SLC67A1 Solute carrier family 67 member A1 in Homo sapiens

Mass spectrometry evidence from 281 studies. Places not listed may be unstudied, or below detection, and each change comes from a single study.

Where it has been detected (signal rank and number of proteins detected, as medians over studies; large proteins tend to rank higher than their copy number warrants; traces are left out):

• HSMM-C3 cells: #220 of 4100 (1 study)
• HepaRG cells: #190 of 2200 (2 studies, 99 to 290)
• jejunal enteroids: #450 of 6700 (1 study)
• head and neck squamous cell carcinoma tumor: #630 of 9200 (1 study)
• intestinal organoid monolayers (Homo sapiens with microbial community): #670 of 6300 (1 study)
• jejunal mucosa: #770 of 6400 (1 study)
• SW1463 cells: #1000 of 8600 (1 study)
• jejunal enterocytes: #840 of 6200 (1 study)
• induced hepatocytes: #1000 of 5900 (1 study)
• terminal ileum: #540 of 1500 (1 study)
• RH36 cells: #960 of 4300 (1 study)
• microglia: #1300 of 7200 (1 study)
• NUGC-4 cells: #730 of 2300 (1 study)
• duodenum: #620 of 1500 (1 study)
• intestinal epithelial cell monolayers: #1300 of 5500 (1 study)
• distal colon: #720 of 1600 (1 study)
• enteroids: #1500 of 6300 (1 study)
• proximal colon: #750 of 1600 (1 study)
• colon goblet cells: #1600 of 6800 (1 study)
• Ishikawa cells: #1300 of 3900 (1 study)
• prostate cancer organoids: #1800 of 7100 (1 study)
• kidney tubules: #1600 of 5000 (1 study)
• skeletal muscle myotubes: #1300 of 3600 (1 study)
• patient-derived tumoroids: #1900 of 6600 (1 study)
• primary hepatocytes: #1700 of 5400 (2 studies)
• OE19 cells: #1300 of 3200 (1 study)
• THP-1 macrophages: #1700 of 4900 (5 studies, 1400 to 2600)
• liver metastasis: #2000 of 7000 (1 study)
• SK-MEL-2 cells: #1900 of 6600 (1 study)
• iPSC-derived macrophages: #1800 of 5300 (3 studies, 1400 to 4200)
• granulosa cells: #1800 of 5700 (1 study)
• MDA-MB-435 cells: #1100 of 2000 (1 study)
• U-87 MG cells: #1900 of 5400 (2 studies, 1200 to 2500)
• gingival fibroblasts (Homo sapiens with Human alphaherpesvirus 1): #1800 of 5200 (1 study)
• liver spheroids: #2100 of 5900 (1 study)
• PC-3 cells: #2300 of 6900 (3 studies, 1600 to 3300)
• hepatocyte spheroids: #1600 of 3400 (2 studies, 1500 to 1700)
• MDA-MB-415 cells: #1800 of 4000 (1 study)
• Caco-2 cells: #2000 of 4900 (2 studies, 1500 to 2400)
• HT-29 cells: #2600 of 8000 (4 studies, 640 to 4300)
• hepatocyte-like cells: #1700 of 3300 (1 study)
• liver: #2100 of 4900 (13 studies, middle half 1700 to 2900)
• monocyte-derived macrophages: #2300 of 5800 (5 studies, 1100 to 3500)
• GP2d cells: #2500 of 6200 (1 study)
• colorectal adenoma: #2300 of 5200 (2 studies, 2000 to 2600)
• MCF-7 cells: #2700 of 7200 (9 studies, middle half 2100 to 3900)
• hepatocytes: #2100 of 4300 (6 studies, 1700 to 2400)
• LS1034 cells: #2900 of 7900 (1 study)
• colon: #2200 of 4400 (4 studies, 1400 to 4100)
• Huh7 cells: #2800 of 7000 (4 studies, 1900 to 4400)
• 22Rv1 cells: #2700 of 6700 (3 studies, 2300 to 3900)
• Capan-2 cells: #2300 of 4900 (1 study)
• Huh7 cells (Homo sapiens with SARS coronavirus): #2700 of 6500 (1 study)
• kidney tubulointerstitium: #2800 of 6800 (1 study)
• THP-1 cells: #2300 of 4400 (5 studies, 1500 to 3000)
• A549 cells: #2900 of 7200 (15 studies, middle half 2600 to 4100)
• kidney cortex: #2400 of 4600 (2 studies, 2100 to 2600)
• kidney: #2200 of 3900 (3 studies, 2000 to 2600)
• 3D bone model: #2000 of 3300 (1 study)
• HPAF-II cells: #2500 of 4900 (1 study)
• Caco-2 cells (Homo sapiens with Severe acute respiratory syndrome coronavirus 2): #2400 of 4500 (1 study)
• iPSC-derived midbrain progenitor cells: #3000 of 6700 (1 study)
• transplanted colon organoids: #2500 of 4700 (1 study)
• breast tumor: #2800 of 5700 (2 studies, 1900 to 3700)
• U2OS cells: #3500 of 8700 (3 studies, 2700 to 3900)
• hepatic stellate cells: #3000 of 6400 (1 study)
• K029A cells: #3100 of 6600 (1 study)
• pancreas: #3000 of 6300 (2 studies, 2200 to 3800)
• colon organoids: #2800 of 5400 (2 studies, 1700 to 3800)
• hepatic progenitor cells: #2200 of 3400 (1 study)
• ileum: #2300 of 3500 (1 study)
• IMR-90 cells: #3300 of 7500 (1 study)
• skin fibroblasts: #2700 of 5000 (2 studies, 2100 to 3400)
• bile duct: #2600 of 4600 (1 study)
• CD4+ CAR-T cells: #2800 of 5100 (1 study)
• colorectal tumor: #3300 of 7000 (2 studies, 2800 to 3800)
• Huh7 cells (Homo sapiens with MERS coronavirus): #3300 of 6900 (1 study)
• MFM223 and MDA-MB-231 cells: #3300 of 6900 (1 study)
• MCF10A cells: #3600 of 8300 (2 studies, 2800 to 4400)
• SNU-387 cells: #3200 of 6300 (2 studies)
• LX-2 cells: #3400 of 7300 (2 studies, 2300 to 4600)
• skin tumor: #3300 of 6500 (1 study)
• PSN1 cells: #3800 of 8900 (1 study)
• iPSC-derived microglia: #2900 of 5000 (2 studies, 1800 to 4000)
• thyroid gland: #2600 of 4000 (1 study)
• SW480 cells: #3800 of 8500 (3 studies, 3300 to 4800)
• H441 cells: #3600 of 7700 (2 studies, 3500 to 3700)
• WM239A cells: #3500 of 7200 (1 study)
• MV4-11 cells: #3500 of 7400 (3 studies, 2400 to 4800)
• keratinocytes: #2900 of 4900 (1 study)
• proximal tubular epithelial cells: #3300 of 6400 (1 study)
• T47D cells: #3500 of 6900 (1 study)
• LS180 cells: #4400 of 11000 (1 study)
• HFF-1 cells (Homo sapiens with Human betaherpesvirus 5): #3000 of 5100 (1 study)
• colon mucosa: #2900 of 4600 (2 studies, 2600 to 3200)
• HCC1937 cells: #2700 of 4100 (1 study)
• AGS cells: #3400 of 6500 (2 studies, 3000 to 3900)
• iPSC-derived astrocytes: #3300 of 6100 (2 studies)
• LNCaP cells: #3500 of 6600 (3 studies, 2300 to 4100)
• skin: #3100 of 5000 (2 studies, 3000 to 3100)
• dermal fibroblasts: #3800 of 7500 (2 studies, 3500 to 4100)
• SU.86.86 cells: #3900 of 7900 (1 study)
• pericytes: #3600 of 6500 (1 study)
• MIA PaCa-2 cells: #4000 of 7700 (2 studies, 3900 to 4000)
• prostate cancer cells: #4500 of 9600 (1 study)
• MDA-MB-468 cells: #4700 of 11000 (1 study)
• mesenchymal stem cells: #3200 of 4800 (2 studies, 1900 to 4500)
• induced neurons: #4000 of 7600 (1 study)
• T cells: #3300 of 5100 (1 study)
• NIH:OVCAR-3 cells: #3200 of 4900 (1 study)
• OVCAR-3 cells: #4300 of 8700 (2 studies, 3000 to 5600)
• fibroblasts: #3600 of 6100 (2 studies, 2000 to 5200)
• glioma stem cells: #4300 of 8500 (2 studies, 3000 to 5600)
• NCI-H2030 cells: #3700 of 6200 (1 study)
• BT-20 cells: #3700 of 6000 (2 studies, 1800 to 5500)
• melanoma: #4100 of 7400 (2 studies, 4000 to 4200)
• peripheral blood mononuclear cells: #3900 of 6600 (1 study)
• LPS141 cells: #3900 of 6600 (1 study)
• EGI-1 cells: #3700 of 5800 (1 study)
• SK-MEL-28 cells: #5000 of 11000 (1 study)
• CD4+ T cells: #4300 of 7700 (2 studies, 3200 to 5400)
• NCI-H660 cells: #4800 of 9500 (1 study)
• DLD-1 cells: #4600 of 8900 (3 studies, 4300 to 4900)
• MDA-MB-231 cells: #4700 of 9300 (5 studies, 2600 to 5700)
• RD cells: #4400 of 7700 (2 studies, 1600 to 7100)
• SNU-C5 cells (Homo sapiens with Escherichia coli): #4800 of 9100 (1 study)
• PANC-1 cells: #4400 of 7600 (2 studies, 3400 to 5300)
• CD8+ CAR-T cells: #4000 of 6400 (1 study)
• OV231 cells: #4300 of 7200 (1 study)
• H1299 cells: #4400 of 7500 (2 studies, 3700 to 5100)
• lung: #4700 of 8800 (3 studies, 4000 to 6600)
• K562 cells: #4300 of 7300 (5 studies, 3100 to 5400)
• articular chondrocytes: #4300 of 7200 (1 study)
• A549 cells (Homo sapiens with Influenza A virus): #4700 of 8600 (1 study)
• metastatic pancreatic ductal adenocarcinoma tumor: #4300 of 7000 (1 study)
• iPSC-derived endothelial cells: #4200 of 6700 (1 study)
• SW620 cells: #4200 of 6800 (1 study)
• A375 cells: #4200 of 6700 (4 studies, 2100 to 5000)
• SNU-C5 cells: #4600 of 8000 (1 study)
• breast: #4500 of 7300 (1 study)
• foreskin fibroblasts: #4500 of 7200 (1 study)
• pericytes (Homo sapiens with Human immunodeficiency virus 1 with Severe acute respiratory syndrome coronavirus 2): #4300 of 6500 (1 study)
• colorectal cancer organoids: #4200 of 6300 (2 studies, 4000 to 4400)
• H460 cells: #4300 of 6500 (1 study)
• kidney tubular epithelial cells: #5200 of 9200 (1 study)
• BT-549 cells: #4600 of 7000 (1 study)
• N/TERT-1 keratinocytes: #4500 of 6900 (1 study)
• pericytes (Homo sapiens with Severe acute respiratory syndrome coronavirus 2): #4400 of 6500 (1 study)
• SH-SY5Y cells: #5000 of 8400 (3 studies, 4200 to 5500)
• iPSC-derived cardiomyocytes: #5800 of 11000 (1 study)
• AML cells: #4400 of 6300 (2 studies, 4200 to 4500)
• LNCaP AI cells: #4500 of 6700 (1 study)
• trophectoderm-like cells: #5100 of 8600 (1 study)
• exocrine pancreas: #4600 of 6700 (1 study)
• GAMG cells: #4600 of 6600 (1 study)
• renal proximal tubular epithelial cells: #4900 of 7500 (1 study)
• ovarian tumor: #5100 of 8100 (2 studies, 4800 to 5500)
• retinal pigment epithelium: #4900 of 7100 (1 study)
• renal proximal tubular epithelial cells (Homo sapiens with BK polyomavirus): #5100 of 7500 (1 study)
• HCT116 cells: #5400 of 8700 (3 studies, 4100 to 6800)
• cultured cancer cells: #5400 of 8300 (1 study)
• gastric cancer cell lines: #5200 of 7500 (1 study)
• A-498 cells: #5100 of 7400 (1 study)
• iPSC-derived dopaminergic neurons: #5600 of 8800 (1 study)
• TT cells: #5500 of 8100 (1 study)
• leukemic stem/progenitor cells: #5500 of 7800 (1 study)
• NCI-H929 cells: #5900 of 8500 (1 study)
• embryoid bodies: #6200 of 8900 (1 study)
• HEK293T cells: #6600 of 9800 (2 studies, 6500 to 6600)

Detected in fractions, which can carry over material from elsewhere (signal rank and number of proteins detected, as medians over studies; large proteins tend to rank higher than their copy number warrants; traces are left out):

• ARPE-19 cells, late endosomes: #280 of 2400 (1 study)
• ARPE-19 cells, early endosomes: #300 of 2600 (1 study)
• ARPE-19 cells, extracellular vesicles: #290 of 1700 (1 study)
• THP-1 macrophages, lipid droplets: #470 of 1600 (1 study)
• IMR-90 cells, insoluble fraction: #1000 of 7300 (1 study)

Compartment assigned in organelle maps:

• endoplasmic reticulum (UniProt gives apical cell membrane): U2OS cells, THP-1 cells, A549 cells

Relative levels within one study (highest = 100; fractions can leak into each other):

• thyroid cancer cells 100, skin cancer cell lines 83, biliary tract cancer cell lines 57, central nervous system cancer cell lines 54, down to prostate cancer cell lines 17
• SK-BR-3 cells 100, HCC70 cells 62, MCF7 cells 56, LCC2 cells 41, down to BT-549 cells 26
• MDA-MB-157 cells 100, BT-20 cells 75, MCF7 cells 57, HCC1143 cells 55, down to CAL-51 cells 30
• MDA-MB-453 cells 100, MDA-MB-468 cells 93, HCC2157 cells 43, MDA-MB-231 cells 42, down to BT-549 cells 25
• hepatocytes 100, Kupffer cells 63, hepatic stellate cells 39, liver sinusoidal endothelial cells 2
• G-361 cells 100, SH-4 cells 73, SK-MEL-3 cells 45, SK-MEL-1 cells 22, down to A375 cells 13
• COG-LL-394h cells 100, DND-41 cells 82, TMD5 cells 77, SEM cells 70, down to MOLT-4 cells 17
• SU.86.86 cells 100, TT cells 37, COR-L24 cells 21, KYSE-270 cells 11
• CAL-33 cells 100, SK-N-AS cells 43, Jurkat cells 37, HEK293T cells 5
• HuH-1 cells 100, HuH-6 cells 82, SNU-387 cells 51, PLC/PRF/5 cells 35, down to HepG2 cells 2
• SK-MEL-2 cells 100, MCF7 cells 70, NCI-H2030 cells 29, SK-MEL-147 cells 28, down to NCI-H1975 cells 6
• HuH-1 cells 100, Huh-6 cells 82, SNU-387 cells 51, PLC/PRF/5 cells 35, down to HepG2 cells 2
• NOMO-1 cells 100, MOLM-16 cells 38, K562 cells 28
• fractions of MDA-MB-231 cells: motile vesicles 100, large extracellular vesicles 87, blebbisomes 74, small extracellular vesicles 6

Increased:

• 6 Gy irradiation (48 h) vs untreated, in PBRM1 knockout cells [human 1BR3-hTERT immortalized fibroblasts]: 3.5× (n=2)
• osteogenic induction for 14 days vs growth medium (day 0), mock control cells [human ASC/TERT1 adipose-derived mesenchymal stem cells carrying an empty vector]: 3.8× (n=3)
• triple-negative breast tumor vs matched adjacent non-tumor tissue [surgically resected breast tissue from patients with triple-negative breast cancer]: 1.7× (n=9)
• doxycycline-induced EWSR1-ERG knockdown vs untreated [human CHLA-25 Ewing sarcoma cells with doxycycline-inducible EWSR1-ERG shRNA]: 1.7× (n=3)
• differentiated cells vs stem cells [differentiated epithelial cells of human colon organoids grown in vitro vs stem cells of human colon organoids grown in vitro]: 2.6× (n=3)
• goblet cells vs stem cells [goblet cells of human colon organoids grown in vitro vs stem cells of human colon organoids grown in vitro]: 1.6× (n=3)
• STM METTL3 inhibitor vs DMSO [cultured human cells]: 1.5× (n=4)
• rosiglitazone vs solvent control [adipocytes differentiated in culture from stromal vascular fraction cells of human subcutaneous adipose tissue]: 2.2× (n=7)
• embryoid bodies vs iPSCs [embryoid bodies differentiated from human hi12 iPSCs vs human hi12 induced pluripotent stem cells]: 1.3× (n=3)
• embryoid body differentiation vs undifferentiated stem cells [embryoid bodies differentiated from human HS980 embryonic stem cells vs human HS980 embryonic stem cells]: 2.1× (n=3)
• neoplastic parenchyma vs histologically healthy acinar parenchyma [microdissected parenchymal regions of pancreas from pancreatic ductal adenocarcinoma patients]: 4.5× (n=9)
• gefitinib-resistant HCC827/GR vs parental HCC827 [human HCC827 lung adenocarcinoma cells]: 1.9× (n=3)
• chronic heat stress 39 °C for 4 days vs 37 °C, wild type [human HEK293T cells]: 2.2× (n=3)
• chronic heat stress 39 °C for 4 days vs 37 °C, Hsp90α knockout [human HEK293T cells]: 2× (n=3)
• chronic heat stress 39 °C for 4 days vs 37 °C, Hsp90β knockout [human HEK293T cells]: 2.5× (n=3)
• 14 days on 2D polystyrene vs day 0 [CD34-positive hematopoietic stem cells from mobilized peripheral blood of healthy donors, expanded in vitro]: 4.7× (n=4)
• 14 days on 3D PDMS scaffolds vs day 0 [CD34-positive hematopoietic stem cells from mobilized peripheral blood of healthy donors, expanded in vitro]: 6.5× (n=4)
• sodium butyrate (0.5 mM, 5 days) vs undifferentiated [human HL-60 clone 15 cells]: 3.3× (n=4)
• sodium butyrate plus IL-5 (5 days) vs undifferentiated [human HL-60 clone 15 cells]: 2.9× (n=4)
• Torin2 (24 h) vs DMSO [human HMC3 microglial cells]: 1.8× (n=3)
• PHD2 and GSTP1 double knockout vs control [human HT29 colorectal cancer cells]: 2× (n=3)
• 10 µM DUBTAC A1 (48 h) vs DMSO [human Huh7 cells]: 1.6× (n=3)
• 10 mM FAC with copper vs untreated [human Huh7 hepatoma cells]: 1.5× (n=4)
• replicative senescent vs proliferative [NP-40-insoluble fraction of human IMR90 lung fibroblasts]: 1.9× (n=4)
• replicative senescent vs proliferative, both ATP-supplemented [NP-40-insoluble fraction of human IMR90 lung fibroblasts]: 1.7× (n=4)
• replicative senescent vs proliferative [NP-40-soluble fraction of human IMR90 lung fibroblasts]: 2× (n=4)
• replicative senescent vs proliferative, both ATP-supplemented [NP-40-soluble fraction of human IMR90 lung fibroblasts]: 2.2× (n=4)
• replicative senescent vs proliferative [total lysate of human IMR90 lung fibroblasts]: 1.9× (n=4)
• replicative senescence vs proliferative cells [human IMR90 lung fibroblasts]: 1.5× (n=4)
• replicative senescence vs proliferative [human IMR90 lung fibroblasts]: 1.7× (n=4)
• replicative senescence vs proliferative, both treated with 8 uM Bortezomib for 4 h [human IMR90 lung fibroblasts]: 1.5× (n=4)
• induced hepatocytes vs iPSCs, both control [induced hepatocytes differentiated from human iPSCs in culture vs human induced pluripotent stem cells]: quantified only in iHep control (n=5)
• ATG12 knockout vs wild type [human H9 embryonic stem cell-derived induced neurons at day 20 of differentiation]: 1.3× (n=4)
• day 7 of neuronal induction vs undifferentiated iPSCs [human iPSC-derived cells carrying doxycycline-inducible NGN2, cultured feeder-free]: 3.2× (n=3)
• day 14 of neuronal induction vs undifferentiated iPSCs [human iPSC-derived cells carrying doxycycline-inducible NGN2, cultured feeder-free]: 4× (n=3)
• day 17 of differentiation vs day 0 [human induced pluripotent stem cells differentiated into keratinocytes in culture]: 3.2× (n=5)
• apical-out suspension culture vs Matrigel culture, both in differentiation medium for 6 days [human jejunal enteroids derived from adult stem cells]: 2.2× (n=4)
• 10 nM R1881 vs ethanol vehicle [human LNCaP cells grown in charcoal-stripped serum medium]: 2.4× (n=3)
• compound T (48 h) vs DMSO [human LNCaP cells]: 1.9× (n=3)
• lung tumor vs normal tumor-adjacent tissue [lung tissue of non-small cell lung cancer patients]: 1.6× (n=25)
• long-term estrogen-deprived (LTED) cells in their own estrogen-free medium vs parental cells in normal medium [human MCF7 breast cancer cells]: 2.2× (n=3)
• long-term estrogen deprivation vs parental regular medium [human MCF7 breast cancer cells]: 2.2× (n=3)
• palbociclib (7 days) vs DMSO, in serum-containing medium [human MDA-MB-231 breast cancer cells]: 2.3× (n=2)
• palbociclib (7 days) vs DMSO, serum-free medium for the last 24 h [human MDA-MB-231 breast cancer cells]: 1.9× (n=3)
• DOT1L inhibitor plus EZH2 inhibitor vs DMSO [human OCI-Ly8 diffuse large B cell lymphoma cells]: quantified only in Combination (n=4)
• JWJ-01-306 (3 days) vs DMSO [human pancreatic ductal adenocarcinoma cells]: 1.6× (n=3)
• JWJ-01-306 (5 days) vs DMSO [human pancreatic ductal adenocarcinoma cells]: 2.3× (n=3)
• sotorasib plus JWJ-01-306 vs sotorasib alone (5 days) [human pancreatic ductal adenocarcinoma cells]: 1.5× (n=3)
• PC3 prostate cancer cells vs benign RWPE-1 cells, both in MEM [human PC3 prostate cancer cells vs human RWPE-1 benign prostate epithelial cells]: 1.7× (n=3)
• compound T (48 h) vs DMSO [human PC3 cells]: 2× (n=3)
• β-boswellic acid (50 µM, 48 h) vs untreated [human PC-3 prostate cancer cells]: 2.2× (n=3)
• day 3 vs day 0 of neuronal induction, 2D culture [human ReNcell neural stem cells differentiated into neurons]: 2.1× (n=2)
• day 8 vs day 0 of neuronal induction, 2D culture [human ReNcell neural stem cells differentiated into neurons]: 2.6× (n=2)
• day 18 vs day 0 of neuronal induction, 2D culture [human ReNcell neural stem cells differentiated into neurons]: 2.7× (n=2)
• day 8 vs day 0 of neuronal induction, 3D culture [human ReNcell neural stem cells differentiated into neurons]: 2× (n=2)
• day 18 vs day 0 of neuronal induction, 3D culture [human ReNcell neural stem cells differentiated into neurons]: 2.3× (n=2)
• FT671 vs DMSO, undifferentiated [human SH-SY5Y neuroblastoma cells]: 3.9× (n=3)
• differentiation for 10 days vs undifferentiated, wild type [human SH-SY5Y neuroblastoma cells]: 2.3× (n=3)
• EZH2 inhibitor vs DMSO [human SU-DHL-6 diffuse large B cell lymphoma cells]: 2.1× (n=4)
• DOT1L inhibitor plus EZH2 inhibitor vs DMSO [human SU-DHL-6 diffuse large B cell lymphoma cells]: 2.5× (n=4)
• hypoxia vs normoxia, both at pH 7.4 [human SW1222 colorectal cancer cells]: 2.1× (n=3)
• hypoxia vs normoxia, both at pH 6.4 [human SW1222 colorectal cancer cells]: 2.7× (n=3)
• acidic pH 6.4 vs pH 7.4, both in hypoxia [human SW1222 colorectal cancer cells]: 1.9× (n=3)
• PMA-differentiated M0 macrophages vs undifferentiated THP-1 monocytes [PMA-differentiated human THP-1 macrophages vs human THP-1 cells]: 5.6× (n=3)
• 2% DMSO vs N2B27 medium without DMSO [human naive pluripotent stem cells differentiated in 2D culture toward trophectoderm]: 2×
• temozolomide for 3 days vs untreated [human U251 glioblastoma cells under continuous temozolomide treatment]: 1.7× (n=5)
• temozolomide for 6 days vs untreated [human U251 glioblastoma cells under continuous temozolomide treatment]: 1.9× (n=5)
• temozolomide for 10 days vs untreated [human U251 glioblastoma cells under continuous temozolomide treatment]: 1.8× (n=5)
• temozolomide for 13 days vs untreated [human U251 glioblastoma cells under continuous temozolomide treatment]: 1.9× (n=5)

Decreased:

• ITM2B knockdown vs control [migrasomes purified from human 786-O renal carcinoma cells]: 1.7× (n=3)
• PRDX6 knockdown vs control siRNA [human A549 lung carcinoma cells]: quantified only in Control (n=3)
• chronic granulomatous disease vs healthy [purified blood neutrophil granulocytes from humans]: 1.8× (n=5)
• HSV-1 infection 36 h vs 0 h [human gingival fibroblasts cultured in vitro]: 1.8× (n=3)
• HSV-1 infection 48 h vs 0 h [human gingival fibroblasts cultured in vitro]: 1.9× (n=3)
• HSV-1 infection 72 h vs 0 h [human gingival fibroblasts cultured in vitro]: 1.6× (n=3)
• BRG1 knockout after 8 months vs early time point [human HCT116 colorectal cancer cells]: 1.4× (n=2)
• HNF4A DNA-binding domain deletion vs wild type, at day 9 [hepatic progenitor cells (day 9 of differentiation) derived from human embryonic stem cells]: 1.7× (n=4)
• HNF4A DNA-binding domain deletion vs wild type, at day 16 [immature hepatocytes (day 16 of differentiation) derived from human embryonic stem cells]: 2.3× (n=4)
• iPSC 201B7 vs parental dermal fibroblasts [human induced pluripotent stem cells 201B7 vs human dermal fibroblasts HDF1388 in culture]: 3.9× (n=3)
• chronic BRAF-inhibitor resistant vs parental, both DMSO-treated [human K029A melanoma cells]: 5.5× (n=3)
• large cell neuroendocrine carcinoma vs adenocarcinoma [early-stage non-small cell lung cancer tumours]: 1.3× (n=10)
• TGF-β1 vs untreated [human LX-2 hepatic stellate cell line lysates]: 1.5× (n=6)
• tamoxifen-resistant (TAMR) vs parental, both serum-starved and unstimulated [human MCF7 breast cancer cells]: 1.9× (n=3)
• CAF-induced MDSC vs immature dendritic cells [monocyte-derived myeloid cells from healthy human blood donors]: 2.5× (n=3)
• 5 uM brequinar (7 days) vs DMSO [human PaTu-8902 pancreatic cancer cells]: 1.9× (n=3)
• JNJ-64619178 plus indisulam (96 h) vs DMSO [human PSN1 pancreatic cancer cells]: 1.7× (n=8)
• 10 µM TBBPS vs DMSO (4 days) [in vitro differentiated human SGBS adipocytes]: 1.6× (n=4)

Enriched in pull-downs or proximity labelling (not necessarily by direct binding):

• wild-type envelope pull-down vs control pull-down [anti-FLAG pull-downs from human HaCaT keratinocytes expressing FLAG-tagged dengue virus envelope protein]: 7× (n=3)
• E273T envelope pull-down vs control pull-down [anti-FLAG pull-downs from human HaCaT keratinocytes expressing FLAG-tagged dengue virus envelope protein]: 10× (n=3)
• wild-type envelope pull-down vs control pull-down [anti-FLAG pull-downs from human Huh7 cells expressing FLAG-tagged dengue virus envelope protein]: 19× (n=3)
• E273T envelope pull-down vs control pull-down [anti-FLAG pull-downs from human Huh7 cells expressing FLAG-tagged dengue virus envelope protein]: 35× (n=3)
• 673A-MA probe pull-down vs DMSO no-probe control [streptavidin pull-downs from human cells with doxycycline-induced NRAS Q61R expression after 14 days of senescence induction]: 6.9× (n=4)
• OB-b3 probe (1 µM) vs null probe (20 µM) [biotin-azide Neutravidin pull-downs of photo-crosslinked probe-labelled proteins from human SJSA-1 cells]: quantified only in OB-b3 probe (n=4)
• OB-b3 probe vs parent compound OB-b alone [streptavidin-type (NeutrAvidin) enrichment of probe-labelled proteins from human SJSA-1 cells]: quantified only in probe (n=4)
• YFP-PML pull-down vs wild-type control pull-down, both treated with 1 uM arsenic for 2 h [anti-GFP nanobody pull-downs from nuclear extracts of human U2OS cells]: quantified only in YFP-PML arsenic (n=4)

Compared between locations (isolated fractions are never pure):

• hepatic stellate cells vs hepatocytes [Homo sapiens]: 2.4× lower (n=3)
• HepG2 cells vs PH5CH hepatocytes [Homo sapiens]: 7.6× lower (n=3)
• HLE cells vs PH5CH hepatocytes [Homo sapiens]: 5.5× lower (n=3)
• HT-29 cells vs iPSCs [Homo sapiens]: 19× higher (n=3)
• liver sinusoidal endothelial cells vs hepatocytes [Homo sapiens]: 52× lower (n=3)
• MoVes vs small EVs [extracellular vesicles from human MDA-MB-231 breast cancer cells]: 16× higher (n=3)

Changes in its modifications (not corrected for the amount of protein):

• S13 phosphorylation (Q96BI1): MRTX1257 (24 h) vs DMSO [human SW837 colorectal cancer cells]: 1.3× higher (n=4)